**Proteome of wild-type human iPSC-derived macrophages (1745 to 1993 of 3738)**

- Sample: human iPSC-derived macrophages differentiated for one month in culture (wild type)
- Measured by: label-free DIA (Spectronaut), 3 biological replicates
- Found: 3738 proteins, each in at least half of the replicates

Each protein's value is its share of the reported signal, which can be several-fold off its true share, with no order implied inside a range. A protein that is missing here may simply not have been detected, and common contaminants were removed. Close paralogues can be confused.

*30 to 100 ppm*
gene	name
ABCC1	Multidrug resistance-associated protein 1
ABHD14B	Putative protein-lysine deacylase ABHD14B
ABI2	Abl interactor 2
ACSF3	Malonate--CoA ligase ACSF3, mitochondrial
ACY1	Aminoacylase-1
ADPRS	ADP-ribosylhydrolase ARH3
ADSS2	Adenylosuccinate synthetase isozyme 2
ALDH1A2	Retinal dehydrogenase 2
ALDH1A3	Retinaldehyde dehydrogenase 3
ALDH3A2	Aldehyde dehydrogenase family 3 member A2
ALDH6A1	Methylmalonate-semialdehyde/malonate-semialdehyde dehydrogenase [acylating], mitochondrial
ALG5	Dolichyl-phosphate beta-glucosyltransferase
AMDHD2	N-acetylglucosamine-6-phosphate deacetylase
ANXA3	Annexin A3
AP1G2	AP-1 complex subunit gamma-like 2
APLP2	Amyloid beta precursor like protein 2
APOOL	MICOS complex subunit MIC27
APPL1	DCC-interacting protein 13-alpha
ARGLU1	Arginine and glutamate-rich protein 1
ARHGAP4	Rho GTPase-activating protein 4
ARPP19	cAMP-regulated phosphoprotein 19
ARSA	Arylsulfatase A
ATAD1	Outer mitochondrial transmembrane helix translocase
ATP2A3	Sarcoplasmic/endoplasmic reticulum calcium ATPase 3
ATP2B1	Plasma membrane calcium-transporting ATPase 1
AUH	Methylglutaconyl-CoA hydratase, mitochondrial
B4GALT1	Beta-1,4-galactosyltransferase 1
BABAM2	BRISC and BRCA1-A complex member 2
BCKDK	Branched-chain alpha-ketoacid dehydrogenase kinase
BCL2L1	Bcl-2-like protein 1
BMP2K	BMP-2-inducible protein kinase
BORCS7	BLOC-1-related complex subunit 7
BPHL	Serine hydrolase BPHL
CARD16	Caspase recruitment domain-containing protein 16
CBFB	Core-binding factor subunit beta
CCDC6	Coiled-coil domain-containing protein 6
CD151	CD151 antigen
CDK5RAP3	CDK5 regulatory subunit-associated protein 3
CHID1	Chitinase domain-containing protein 1
CHP1	Calcineurin B homologous protein 1
CIAO2B	Cytosolic iron-sulfur assembly component 2B
CLYBL	Citramalyl-CoA lyase, mitochondrial
CNBP	CCHC-type zinc finger nucleic acid binding protein
CNP	2',3'-cyclic-nucleotide 3'-phosphodiesterase
COPS2	COP9 signalosome complex subunit 2
CST3	Cystatin-C
CTBP1	C-terminal-binding protein 1
CYBC1	Cytochrome b-245 chaperone 1
DCTN4	Dynactin subunit 4
DCUN1D1	DCN1-like protein 1
DDAH2	Putative hydrolase DDAH2
DHCR7	7-dehydrocholesterol reductase
DHRS7B	Dehydrogenase/reductase SDR family member 7B
DNAJA3	DnaJ homolog subfamily A member 3, mitochondrial
DNPEP	Aspartyl aminopeptidase
DTD1	D-aminoacyl-tRNA deacylase 1
DYNC1LI2	Cytoplasmic dynein 1 light intermediate chain 2
EIF2B4	Translation initiation factor eIF2B subunit delta
EIF2B5	Translation initiation factor eIF2B subunit epsilon
EIF3J	Eukaryotic translation initiation factor 3 subunit J
EIF3M	Eukaryotic translation initiation factor 3 subunit M
EIF5B	Eukaryotic translation initiation factor 5B
ELMO1	Engulfment and cell motility protein 1
ELMOD2	ELMO domain-containing protein 2
ENSA	Alpha-endosulfine
ENTPD1	Ectonucleoside triphosphate diphosphohydrolase 1
ERH	Enhancer of rudimentary homolog
ESD	S-formylglutathione hydrolase
EXOC4	Exocyst complex component 4
F11R	Junctional adhesion molecule A
FCHO2	F-BAR domain only protein 2
FECH	Ferrochelatase, mitochondrial
FGR	Tyrosine-protein kinase Fgr
FKBP4	Peptidyl-prolyl cis-trans isomerase FKBP4
FMNL1	Formin-like protein 1
FUBP3	Far upstream element-binding protein 3
FUS	RNA-binding protein FUS
G3BP1	Ras GTPase-activating protein-binding protein 1
GABARAPL2	Gamma-aminobutyric acid receptor-associated protein-like 2
GALC	Galactocerebrosidase
GATD1	Glutamine amidotransferase-like class 1 domain-containing protein 1
GCA	Grancalcin
GCSH	Glycine cleavage system H protein, mitochondrial
GFUS	GDP-L-fucose synthase
GGA3	ADP-ribosylation factor-binding protein GGA3
GHDC	GH3 domain-containing protein
GNL1	Guanine nucleotide-binding protein-like 1
GNPTG	N-acetylglucosamine-1-phosphotransferase subunit gamma
GOLGA2	Golgin subfamily A member 2
GPAT3	Glycerol-3-phosphate acyltransferase 3
GPAT4	Glycerol-3-phosphate acyltransferase 4
GPC4	Glypican-4
H2AZ1/H2AZ2	Histone H2A.Z
HACD3	Very-long-chain (3R)-3-hydroxyacyl-CoA dehydratase 3
HDHD2	Haloacid dehalogenase-like hydrolase domain-containing protein 2
HGS	Hepatocyte growth factor-regulated tyrosine kinase substrate
HMGB1	High mobility group protein B1
HNRNPA0	Heterogeneous nuclear ribonucleoprotein A0
HNRNPAB	Heterogeneous nuclear ribonucleoprotein A/B
HNRNPH3	Heterogeneous nuclear ribonucleoprotein H3
HS1BP3	HCLS1-binding protein 3
HSD17B11	Estradiol 17-beta-dehydrogenase 11
IDI1	Isopentenyl-diphosphate Delta-isomerase 1
IL16	Pro-interleukin-16
JPT2	Jupiter microtubule associated homolog 2
KHDRBS1	KH domain-containing, RNA-binding, signal transduction-associated protein 1
KLC1	Kinesin light chain 1
KTN1	Kinectin
LCP2	Lymphocyte cytosolic protein 2
LDAH	Lipid droplet-associated hydrolase
LPCAT3	Lysophospholipid acyltransferase 5
LRCH1	Leucine-rich repeat and calponin homology domain-containing protein 1
LSM6	U6 snRNA-associated Sm-like protein LSm6
LSM8	U6 snRNA-associated Sm-like protein LSm8
LXN	Latexin
MAN2A1	Alpha-mannosidase 2
MAP2K2	Dual specificity mitogen-activated protein kinase kinase 2
MAPK3	Mitogen-activated protein kinase 3
MAPKAPK2	MAP kinase-activated protein kinase 2
MAPRE2	Microtubule-associated protein RP/EB family member 2
MMGT1	ER membrane protein complex subunit 5
MOB4	MOB-like protein phocein
MOSPD2	Motile sperm domain-containing protein 2
MPST	3-mercaptopyruvate sulfurtransferase
MROH1	Maestro heat-like repeat-containing protein family member 1
MRPL17	Large ribosomal subunit protein bL17m
MRPL49	Large ribosomal subunit protein mL49
MRPL53	Large ribosomal subunit protein mL53
MRPS27	Small ribosomal subunit protein mS27
MTFP1	Mitochondrial fission process protein 1
MTPN	Myotrophin
MVD	Diphosphomevalonate decarboxylase
NAP1L1	Nucleosome assembly protein 1-like 1
NAXE	NAD(P)H-hydrate epimerase
NDUFA6	NADH dehydrogenase [ubiquinone] 1 alpha subcomplex subunit 6
NDUFA7	NADH dehydrogenase [ubiquinone] 1 alpha subcomplex subunit 7
NDUFB3	NADH dehydrogenase [ubiquinone] 1 beta subcomplex subunit 3
NEK9	Serine/threonine-protein kinase Nek9
NHLRC3	NHL repeat-containing protein 3
NLN	Neurolysin, mitochondrial
NOP58	Nucleolar protein 58
NTPCR	Cancer-related nucleoside-triphosphatase
NUMB	Protein numb homolog
NUP210	Nuclear pore membrane glycoprotein 210
NUP93	Nuclear pore complex protein Nup93
OSBPL9	Oxysterol-binding protein-related protein 9
PABPN1	Polyadenylate-binding protein 2
PARK7	Parkinson disease protein 7
PDAP1	28 kDa heat- and acid-stable phosphoprotein
PECAM1	Platelet endothelial cell adhesion molecule
PEF1	Peflin
PHPT1	14 kDa phosphohistidine phosphatase
PIP4P1	Type 1 phosphatidylinositol 4,5-bisphosphate 4-phosphatase
PLEKHA2	Pleckstrin homology domain-containing family A member 2
PMVK	Phosphomevalonate kinase
PPID	Peptidyl-prolyl cis-trans isomerase D
PPM1A	Protein phosphatase 1A
PPM1F	Protein phosphatase 1F
PPP5C	Serine/threonine-protein phosphatase 5
PRCP	Lysosomal Pro-X carboxypeptidase
PRKACA	cAMP-dependent protein kinase catalytic subunit alpha
PRKCA	Protein kinase C alpha type
PTGES2	Prostaglandin E synthase 2
PTPN11	Tyrosine-protein phosphatase non-receptor type 11
PTPN7	Tyrosine-protein phosphatase non-receptor type 7
PUDP	Pseudouridine-5'-phosphatase
RAB11FIP1	Rab11 family-interacting protein 1
RAB2B	Ras-related protein Rab-2B
RAB3GAP2	Rab3 GTPase-activating protein non-catalytic subunit
RAB6B	Ras-related protein Rab-6B
RANGAP1	Ran GTPase-activating protein 1
RAP2B	Ras-related protein Rap-2b
RBM14	RNA-binding protein 14
RBM39	RNA-binding protein 39
RMDN1	Regulator of microtubule dynamics protein 1
RNASE6	Ribonuclease K6
RNF170	E3 ubiquitin-protein ligase RNF170
RPS27	Small ribosomal subunit protein eS27
RPS6KA2	Ribosomal protein S6 kinase alpha-2
RTCB	RNA-splicing ligase RtcB homolog
RTRAF	RNA transcription, translation and transport factor protein
SARDH	Sarcosine dehydrogenase, mitochondrial
SCARB1	Scavenger receptor class B member 1
SCFD1	Sec1 family domain-containing protein 1
SDHD	Succinate dehydrogenase [ubiquinone] cytochrome b small subunit, mitochondrial
SEH1L	Nucleoporin SEH1
SEL1L	Protein sel-1 homolog 1
SF3A3	Splicing factor 3A subunit 3
SH3GL1	Endophilin-A2
SHPK	Sedoheptulokinase
SIAE	Sialate O-acetylesterase
SIPA1	Signal-induced proliferation-associated protein 1
SLC67A1	Solute carrier family 67 member A1
SLK	STE20-like serine/threonine-protein kinase
SNF8	Vacuolar-sorting protein SNF8
SNRNP200	U5 small nuclear ribonucleoprotein 200 kDa helicase
SNX18	Sorting nexin-18
SNX8	Sorting nexin-8
SOD1	Superoxide dismutase [Cu-Zn]
SPCS1	Signal peptidase complex subunit 1
SPRYD4	SPRY domain-containing protein 4
SQSTM1	Sequestosome-1
SRP72	Signal recognition particle subunit SRP72
SRSF11	Serine/arginine-rich splicing factor 11
SSB	Lupus La protein
STRAP	Serine-threonine kinase receptor-associated protein
STX3	Syntaxin-3
STXBP1	Syntaxin-binding protein 1
SYNJ2BP	Synaptojanin-2-binding protein
TAOK3	Serine/threonine-protein kinase TAO3
TARDBP	TAR DNA-binding protein 43
TGFB1	Transforming growth factor beta-1 proprotein
TIAL1	Nucleolysin TIAR
TIMM23/TIMM23B	Mitochondrial import inner membrane translocase subunit Tim23
TIMM50	Mitochondrial import inner membrane translocase subunit TIM50
TK2	Thymidine kinase 2, mitochondrial
TLN2	Talin-2
TM9SF2	Transmembrane 9 superfamily member 2
TMED7	Transmembrane emp24 domain-containing protein 7
TMEM11	Transmembrane protein 11, mitochondrial
TMEM192	Transmembrane protein 192
TMEM205	Transmembrane protein 205
TOMM5	Mitochondrial import receptor subunit TOM5 homolog
TOR1A	Torsin-1A
TP53I11	Tumor protein p53-inducible protein 11
TP53RK	EKC/KEOPS complex subunit TP53RK
TRAM1	Translocating chain-associated membrane protein 1
TRIM21	E3 ubiquitin-protein ligase TRIM21
TRIM28	Transcription intermediary factor 1-beta
TSFM	Elongation factor Ts, mitochondrial
TSG101	Tumor susceptibility gene 101 protein
TTC1	Tetratricopeptide repeat protein 1
TUBG1	Tubulin gamma-1 chain
UBA2	SUMO-activating enzyme subunit 2
UBAP2L	Ubiquitin-associated protein 2-like
UBE2L3	Ubiquitin-conjugating enzyme E2 L3
UBE2V2	Ubiquitin-conjugating enzyme E2 variant 2
UBE2Z	Ubiquitin-conjugating enzyme E2 Z
UBLCP1	Ubiquitin-like domain-containing CTD phosphatase 1
UFC1	Ubiquitin-fold modifier-conjugating enzyme 1
VMA12	Vacuolar ATPase assembly protein VMA12
VPS13C	Intermembrane lipid transfer protein VPS13C
VPS45	Vacuolar protein sorting-associated protein 45
WDR37	WD repeat-containing protein 37
WDR7	WD repeat-containing protein 7
XRN2	5'-3' exoribonuclease 2
YBX1	Y-box-binding protein 1
YIPF5	Protein YIPF5
ZNF706	Zinc finger protein 706